# Ubiquitylation sites in mouse Neuro-2a cells expressing human apoE4 versus apoE3

Mouse Neuro-2a neuroblastoma cells stably expressing either human apolipoprotein E3 or the Alzheimer's risk isoform apoE4 were compared. Tryptic peptides carrying the diglycine remnant that ubiquitin leaves on modified lysines were enriched with an antibody and quantified label-free. This gives a view of ubiquitylation signalling across the proteome.

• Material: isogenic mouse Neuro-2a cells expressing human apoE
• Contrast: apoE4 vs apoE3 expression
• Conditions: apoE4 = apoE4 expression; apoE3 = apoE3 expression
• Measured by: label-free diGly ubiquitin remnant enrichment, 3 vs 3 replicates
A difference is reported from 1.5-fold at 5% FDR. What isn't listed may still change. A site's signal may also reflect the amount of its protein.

Of 5312 ubiquitylation sites tested, 3 were higher and 2 lower in “apoE4” than in “apoE3”.

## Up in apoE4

| symbol | site | accession | protein | fold |
| --- | --- | --- | --- | --- |
| Gnb2 | K301 | P62880 | Guanine nucleotide-binding protein G(I)/G(S)/G(T) subunit beta-2 | 6.6x |
| Gnb2 | K209 | P62880 | Guanine nucleotide-binding protein G(I)/G(S)/G(T) subunit beta-2 | 5.5x |
| Tent5b | K170 | Q8C152 | Terminal nucleotidyltransferase 5B | 4.5x |

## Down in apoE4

| gene name | site | accession | protein | fold |
| --- | --- | --- | --- | --- |
| Rps14 | K106 | P62264 | Small ribosomal subunit protein uS11 | 6.9x |
| Rps14 | K63 | P62264 | Small ribosomal subunit protein uS11 | 5.4x |

Two of the differences come in pairs on the same protein: two lysines of the G-protein beta subunit Gnb2 are higher with apoE4, and two lysines of the ribosomal protein uS11 (Rps14) are lower. The diglycine remnant can also arise from the ubiquitin-like modifiers NEDD8 and ISG15. Site intensities are not adjusted for protein abundance.